Title: Staphylococcus aureus (MRSA) culture supernatant proteins after sub-inhibitory SS1045B versus DMSO

MRSA strain MRSA-1369 was grown for 18 hours in chemically defined medium with 0.5 µM SS1045B or the DMSO vehicle, and the secreted proteins in the filtered supernatant were compared. SS1045B is a TriPcide, a tricyclic 2-pyridone that damages the bacterial membrane and raises reactive oxygen species. At this sub-inhibitory dose it does not stop growth. Transposon screening with a related TriPcide linked this class to the ArlRS two-component system, which controls many secreted virulence factors.

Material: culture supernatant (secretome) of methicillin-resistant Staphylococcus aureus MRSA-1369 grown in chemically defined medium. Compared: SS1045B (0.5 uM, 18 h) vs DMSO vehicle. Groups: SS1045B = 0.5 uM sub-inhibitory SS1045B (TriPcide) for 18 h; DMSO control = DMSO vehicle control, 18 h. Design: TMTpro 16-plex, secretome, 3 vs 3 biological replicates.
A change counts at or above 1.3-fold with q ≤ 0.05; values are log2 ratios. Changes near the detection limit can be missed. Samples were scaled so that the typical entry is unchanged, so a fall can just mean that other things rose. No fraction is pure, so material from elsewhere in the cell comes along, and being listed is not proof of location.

Of 497 proteins tested, 99 were higher and 116 lower in “SS1045B” than in “DMSO control”.

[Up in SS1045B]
gap (type I glyceraldehyde-3-phosphate dehydrogenase): +1.8, 3/3 agree; tuf (elongation factor Tu): +1.6, 3/3 agree; HUW68_04275 (organic hydroperoxide resistance protein): +1.4, 3/3 agree; rplF (50S ribosomal protein L6): +1.4, 3/3 agree; HUW68_07975 (Asp23/Gls24 family envelope stress responseprotein): +1.4, 3/3 agree; vraR (two-component system response regulator VraR): +1.3, 3/3 agree; HUW68_10950 (anti-sigma factor antagonist): +1.2, 3/3 agree; acnA (aconitate hydratase AcnA): +1.1, 3/3 agree; infB (translation initiation factor IF-2): +1.0, 3/3 agree; HUW68_13755 (CocE/NonD family hydrolase): +1.0, 3/3 agree; HUW68_08085 (ROK family glucokinase): +1.0, 3/3 agree.
HUW68_06995 (cold-shock protein): +1.0, 3/3 agree; HUW68_14045 (amidase domain-containing protein): +1.0, 3/3 agree; HUW68_13505 (hydroxymethylglutaryl-CoA synthase): +0.9, 3/3 agree; dnaJ (molecular chaperone DnaJ): +0.9, 3/3 agree; HUW68_11590 (Asp23/Gls24 family envelope stress responseprotein): +0.9, 3/3 agree; HUW68_04290 (thioredoxin family protein): +0.9, 3/3 agree; HUW68_02765 (glutamate--tRNA ligase): +0.9, 3/3 agree; fabG (3-oxoacyl-[acyl-carrier-protein] reductase): +0.9, 3/3 agree; HUW68_05255 (amidophosphoribosyltransferase): +0.8, 3/3 agree; rpsQ (30S ribosomal protein S17): +0.8, 3/3 agree; HUW68_14315 (arylamine N-acetyltransferase): +0.8, 3/3 agree.
HUW68_05925 (dihydroorotase): +0.8, 3/3 agree; HUW68_09965 (type 1 glutamine amidotransferase): +0.8, 3/3 agree; rplC (50S ribosomal protein L3): +0.8, 3/3 agree; fabZ (3-hydroxyacyl-ACP dehydratase FabZ): +0.8, 3/3 agree; gcvPB (aminomethyl-transferring glycine dehydrogenasesubunit GcvPB): +0.8, 3/3 agree; HUW68_12320 (SRPBCC domain-containing protein): +0.8, 3/3 agree; QPB86612_1 (50S ribosomal protein L25/general stress proteinCtc): +0.8, 3/3 agree; HUW68_04125 (2,3-bisphosphoglycerate-independentphosphoglycerate mutase): +0.7, 3/3 agree; gpsB (cell division regulator GpsB): +0.7, 3/3 agree; map (type I methionyl aminopeptidase): +0.7, 3/3 agree; hemH (ferrochelatase): +0.7, 3/3 agree.
HUW68_00895 (aldehyde dehydrogenase family protein): +0.7, 3/3 agree; ahpC (peroxiredoxin): +0.7, 3/3 agree; nagA (N-acetylglucosamine-6-phosphate deacetylase): +0.7, 3/3 agree; HUW68_00710 (superoxide dismutase): +0.7, 3/3 agree; serS (serine--tRNA ligase): +0.7, 3/3 agree; gndA (NADP-dependent phosphogluconate dehydrogenase): +0.7, 3/3 agree; HUW68_02410 (YbaB/EbfC family nucleoid-associated protein): +0.7, 3/3 agree; HUW68_04655 (peptidylprolyl isomerase): +0.7, 3/3 agree; folD (bifunctional methylenetetrahydrofolate): +0.6, 3/3 agree; HUW68_02960 (GTP cyclohydrolase I FolE2): +0.6, 3/3 agree; HUW68_13785 (L-lactate dehydrogenase): +0.6, 3/3 agree.
purQ (phosphoribosylformylglycinamidine synthase I): +0.6, 3/3 agree; dhaK (dihydroxyacetone kinase subunit DhaK): +0.6, 3/3 agree; HUW68_11615 (NADP-dependent oxidoreductase): +0.6, 3/3 agree; trxB (thioredoxin-disulfide reductase): +0.6, 3/3 agree; HUW68_00085 (adenylosuccinate synthase): +0.6, 3/3 agree; HUW68_09135 (leucine--tRNA ligase): +0.6, 3/3 agree; aspS (aspartate--tRNA ligase): +0.6, 3/3 agree; HUW68_08690 (trigger factor): +0.6, 3/3 agree; ald (alanine dehydrogenase): +0.6, 3/3 agree; spa (staphylococcal protein A): +0.6, 3/3 agree; HUW68_11185 (serine hydroxymethyltransferase): +0.6, 3/3 agree.
HUW68_12995 (carboxylesterase/lipase family protein): +0.6, 3/3 agree; rplX (50S ribosomal protein L24): +0.6, 3/3 agree; HUW68_00995 (alpha-keto acid decarboxylase family protein): +0.6, 3/3 agree; HUW68_04795 (ketoacyl-ACP synthase III): +0.6, 3/3 agree; pta (phosphate acetyltransferase): +0.6, 3/3 agree; tkt (transketolase): +0.6, 3/3 agree; HUW68_06080 (acyl carrier protein): +0.6, 3/3 agree; HUW68_10225 (lactonase family protein): +0.5, 3/3 agree; HUW68_08510 (D-tyrosyl-tRNA(Tyr) deacylase): +0.5, 3/3 agree; hxlA (3-hexulose-6-phosphate synthase): +0.5, 3/3 agree; HUW68_11245 (fructose-bisphosphate aldolase): +0.5, 3/3 agree.
HUW68_13685 (alpha/beta hydrolase): +0.5, 3/3 agree; HUW68_11325 (EVE domain-containing protein): +0.5, 3/3 agree; HUW68_01005 (PTS transporter subunit EIIC): +0.5, 3/3 agree; HUW68_08875 (universal stress protein): +0.5, 3/3 agree; HUW68_03640 (hypothetical protein): +0.5, 3/3 agree; traP (signal transduction protein TRAP): +0.5, 3/3 agree; HUW68_03060 (heme-dependent peroxidase): +0.5, 3/3 agree; gcvPA (aminomethyl-transferring glycine dehydrogenasesubunit GcvPA): +0.5, 3/3 agree; fabF (beta-ketoacyl-ACP synthase II): +0.5, 3/3 agree; HUW68_02825 (50S ribosomal protein L10): +0.5, 3/3 agree; ptsP (phosphoenolpyruvate--protein phosphotransferase): +0.5, 3/3 agree.
HUW68_11825 (adenylate kinase): +0.5, 3/3 agree; HUW68_11215 (thymidine kinase): +0.5, 3/3 agree; rplL (50S ribosomal protein L7/L12): +0.5, 3/3 agree; HUW68_02900 (branched-chain amino acid aminotransferase): +0.5, 3/3 agree; HUW68_11315 (DNA starvation/stationary phase protectionprotein): +0.5, 3/3 agree; plsX (phosphate acyltransferase PlsX): +0.5, 3/3 agree; sucD (succinate--CoA ligase subunit alpha): +0.4, 3/3 agree; HUW68_00910 (DUF4242 domain-containing protein): +0.4, 3/3 agree; sucC (ADP-forming succinate--CoA ligase subunit beta): +0.4, 3/3 agree; fusA (elongation factor G): +0.4, 3/3 agree; HUW68_12055 (molybdopterin molybdotransferase MoeA): +0.4, 3/3 agree.
HUW68_03095 (FAD-containing oxidoreductase): +0.4, 3/3 agree; rpmD (50S ribosomal protein L30): +0.4, 3/3 agree; HUW68_02025 (general stress protein): +0.4, 3/3 agree; purS (phosphoribosylformylglycinamidine synthasesubunit PurS): +0.4, 3/3 agree; HUW68_01865 (cyclase family protein): +0.4, 3/3 agree; efp (elongation factor P): +0.4, 3/3 agree; HUW68_09040 (DUF948 domain-containing protein): +0.4, 3/3 agree; bcp (thioredoxin-dependent thiol peroxidase): +0.4, 3/3 agree; HUW68_09055 (DUF4479 domain-containing protein): +0.4, 3/3 agree; HUW68_09625 (foldase): +0.4, 3/3 agree; HUW68_00940 (NAD-dependent formate dehydrogenase): +0.4, 3/3 agree.

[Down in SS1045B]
HUW68_13480 (CHAP domain-containing protein): -3.2, 3/3 agree; eap (extracellular adherence protein Eap/Map): -2.9, 3/3 agree; lukG (bi-component leukocidin LukGH subunit G): -2.0, 3/3 agree; isaB (immunodominant staphylococcal antigen IsaB): -1.8, 3/3 agree; lip2 (YSIRK domain-containing triacylglycerol lipase): -1.7, 3/3 agree; lukH (bi-component leukocidin LukGH subunit H): -1.7, 3/3 agree; HUW68_08095 (rhomboid family intramembrane serine protease): -1.7, 3/3 agree; HUW68_06040 (50S ribosomal protein L28): -1.7, 3/3 agree; spn (myeloperoxidase inhibitor SPIN): -1.6, 3/3 agree; HUW68_10690 (iron-hydroxamate ABC transportersubstrate-binding protein): -1.6, 3/3 agree; sbi (immunoglobulin-binding protein Sbi): -1.5, 3/3 agree; HUW68_05785 (beta-class phenol-soluble modulin): -1.5, 3/3 agree; HUW68_10340 (chemotaxis-inhibiting protein CHIPS): -1.5, 3/3 agree; splC (serine protease SplC): -1.5, 3/3 agree; HUW68_02255 (phenol-soluble modulin PSM-alpha-1): -1.5, 3/3 agree; emp (extracellular matrix protein-binding adhesin Emp): -1.4, 3/3 agree; splA (serine protease SplA): -1.4, 3/3 agree; ebh (hyperosmolarity resistance protein Ebh): -1.3, 3/3 agree; splE (serine protease SplE): -1.3, 3/3 agree; splB (serine protease SplB): -1.3, 3/3 agree; rpsL (30S ribosomal protein S12): -1.3, 3/3 agree; HUW68_01620 (5'-nucleotidase, lipoprotein e(P4) family): -1.3, 3/3 agree; splD (serine protease SplD): -1.3, 3/3 agree; lukE (bi-component leukocidin LukED subunit E): -1.2, 3/3 agree; splF (serine protease SplF): -1.2, 3/3 agree; mecA (PBP2a family beta-lactam-resistant peptidoglycantranspeptidase MecA): -1.2, 3/3 agree; HUW68_10755 (delta-lysin family phenol-soluble modulin): -1.2, 3/3 agree.
HUW68_12115 (acyl-CoA/acyl-ACP dehydrogenase): -1.1, 3/3 agree; HUW68_00520 (phosphatidylinositol-specific phospholipase C): -1.1, 3/3 agree; HUW68_10740 (hypothetical protein): -1.1, 3/3 agree; HUW68_04680 (glycerophosphodiester phosphodiesterase): -1.1, 3/3 agree; hlgC (bi-component gamma-hemolysin HlgCB subunit C): -1.1, 3/3 agree; qoxA (cytochrome aa3 quinol oxidase subunit II): -1.1, 3/3 agree; HUW68_02240 (phenol-soluble modulin PSM-alpha-4): -1.1, 3/3 agree; HUW68_05165 (glucosaminidase domain-containing protein): -1.1, 3/3 agree; HUW68_06325 (insulinase family protein): -1.0, 3/3 agree; lukF-PV (Panton-Valentine bi-component leukocidin subunitF): -1.0, 3/3 agree; lukS-PV (Panton-Valentine bi-component leukocidin subunitS): -1.0, 3/3 agree; hlgA (bi-component gamma-hemolysin HlgAB subunit A): -1.0, 3/3 agree; HUW68_09455 (DUF4888 domain-containing protein): -1.0, 3/3 agree; HUW68_01450 (hypothetical protein): -1.0, 3/3 agree; hlgB (bi-component gamma-hemolysin HlgAB/HlgCB subunitB): -1.0, 3/3 agree; HUW68_01215 (ABC transporter substrate-binding protein): -1.0, 3/3 agree; lukD (bi-component leukocidin LukED subunit D): -1.0, 3/3 agree; sak (staphylokinase): -1.0, 3/3 agree; mnmG (tRNA uridine-5-carboxymethylaminomethyl(34)synthesis enzyme MnmG): -1.0, 3/3 agree; HUW68_12180 (CHAP domain-containing protein): -1.0, 3/3 agree; glmU (bifunctional UDP-N-acetylglucosamine): -1.0, 3/3 agree; HUW68_01940 (toxin): -0.9, 3/3 agree; aaa (autolysin/adhesin Aaa): -0.9, 3/3 agree; HUW68_04425 (DUF4888 domain-containing protein): -0.9, 3/3 agree; HUW68_00360 (lysophospholipase): -0.9, 3/3 agree; HUW68_09220 (glucosaminidase domain-containing protein): -0.9, 3/3 agree; lip1 (YSIRK domain-containing triacylglycerol lipaseLip1): -0.9, 3/3 agree.
HUW68_14040 (YhgE/Pip domain-containing protein): -0.9, 3/3 agree; HUW68_06155 (LysM peptidoglycan-binding domain-containingprotein): -0.9, 3/3 agree; sasA (serine-rich repeat glycoprotein adhesin SasA): -0.9, 3/3 agree; isdE (heme ABC transporter substrate-binding proteinIsdE): -0.9, 3/3 agree; HUW68_05690 (formyl peptide receptor-like 1 inhibitoryprotein): -0.9, 3/3 agree; HUW68_01465 (CHAP domain-containing protein): -0.8, 3/3 agree; HUW68_04235 (hypothetical protein): -0.8, 3/3 agree; ALDOA (Fructose-bisphosphate aldolase A): -0.8, 3/3 agree; HUW68_01070 (peptide ABC transporter substrate-bindingprotein): -0.8, 3/3 agree; HUW68_04840 (ABC transporter ATP-binding protein): -0.8, 3/3 agree; sasF (cell-wall-anchored protein SasF): -0.8, 3/3 agree; sspB (cysteine protease staphopain B): -0.8, 3/3 agree; HUW68_13610 (CHAP domain-containing protein): -0.8, 3/3 agree; prfA (peptide chain release factor 1): -0.8, 3/3 agree; HUW68_05985 (hypothetical protein): -0.7, 3/3 agree; HUW68_01080 (tandem-type lipoprotein): -0.7, 3/3 agree; sdrC (MSCRAMM family adhesin SdrC): -0.7, 3/3 agree; HUW68_09075 (PepSY domain-containing protein): -0.7, 3/3 agree; HUW68_03230 (ABC transporter substrate-binding protein): -0.7, 3/3 agree; HUW68_06955 (aspartate-semialdehyde dehydrogenase): -0.7, 3/3 agree; HUW68_04830 (peptide ABC transporter substrate-bindingprotein): -0.7, 3/3 agree; HUW68_11620 (alpha/beta hydrolase): -0.7, 3/3 agree; adcA (zinc ABC transporter substrate-bindinglipoprotein AdcA): -0.7, 3/3 agree; ftsL (cell division protein FtsL): -0.7, 3/3 agree; HUW68_03710 (hypothetical protein): -0.7, 3/3 agree; HUW68_12960 (osmoprotectant ABC transporter substrate-bindingprotein): -0.7, 3/3 agree; HUW68_00405 (DUF1541 domain-containing protein): -0.7, 3/3 agree.
HUW68_07795 (DUF1672 domain-containing protein): -0.7, 3/3 agree; HUW68_12940 (NAD(P)-dependent oxidoreductase): -0.7, 3/3 agree; HUW68_02750 (ATP-dependent Clp protease ATP-binding subunit): -0.7, 3/3 agree; HUW68_08220 (serine protease): -0.6, 3/3 agree; HUW68_04215 (thermonuclease family protein): -0.6, 3/3 agree; gatB (Asp-tRNA(Asn)/Glu-tRNA(Gln) amidotransferasesubunit GatB): -0.6, 3/3 agree; HUW68_07100 (S41 family peptidase): -0.6, 3/3 agree; HUW68_12205 (CHAP domain-containing protein): -0.6, 3/3 agree; rpsS (30S ribosomal protein S19): -0.6, 3/3 agree; atpD (F0F1 ATP synthase subunit beta): -0.6, 3/3 agree; isaA (lytic transglycosylase IsaA): -0.6, 3/3 agree; HUW68_02520 (RidA family protein): -0.6, 3/3 agree; seq (staphylococcal enterotoxin type Q): -0.6, 3/3 agree; rpsE (30S ribosomal protein S5): -0.6, 3/3 agree; dat (D-amino-acid transaminase): -0.6, 3/3 agree; scpA (cysteine protease staphopain A): -0.5, 3/3 agree; hyl (alpha-hemolysin): -0.5, 3/3 agree; HUW68_06655 (catalase): -0.5, 3/3 agree; HUW68_02105 (superantigen-like protein SSL5): -0.5, 3/3 agree; HUW68_03620 (hypothetical protein): -0.5, 3/3 agree; HUW68_00765 (DNA-binding protein): -0.5, 3/3 agree; rpsM (30S ribosomal protein S13): -0.5, 3/3 agree; HUW68_11130 (F0F1 ATP synthase subunit epsilon): -0.5, 3/3 agree; aur (zinc metalloproteinase aureolysin): -0.5, 3/3 agree; HUW68_08970 (trypsin-like peptidase domain-containing protein): -0.5, 3/3 agree; HUW68_04585 (iron-sulfur cluster assembly accessory protein): -0.5, 3/3 agree; rplR (50S ribosomal protein L18): -0.5, 3/3 agree.
isdB (heme uptake protein IsdB): -0.4, 3/3 agree; rpsR (30S ribosomal protein S18): -0.4, 3/3 agree; pdhA (pyruvate dehydrogenase (acetyl-transferring) E1component subunit alpha): -0.4, 3/3 agree; guaA (glutamine-hydrolyzing GMP synthase): -0.4, 3/3 agree; HUW68_12365 (formimidoylglutamase): -0.4, 3/3 agree; HUW68_11715 (MAP domain-containing protein): -0.4, 3/3 agree; HUW68_06965 (4-hydroxy-tetrahydrodipicolinate reductase): -0.4, 3/3 agree; rpsI (30S ribosomal protein S9): -0.4, 3/3 agree.

Lower in treated supernatants are many secreted virulence and immune-evasion factors. These include the LukGH and LukE leukocidin subunits, gamma-hemolysin, the SplA–F proteases, phenol-soluble modulins, Eap, Emp, Sbi, SPIN and CHIPS. The higher proteins are mostly cytoplasmic, such as glyceraldehyde-3-phosphate dehydrogenase, elongation factor Tu, some ribosomal proteins and Asp23-family envelope stress proteins. Cytoplasmic proteins in a supernatant usually reflect leakage or lysis, which would fit a membrane-damaging compound, rather than increased secretion.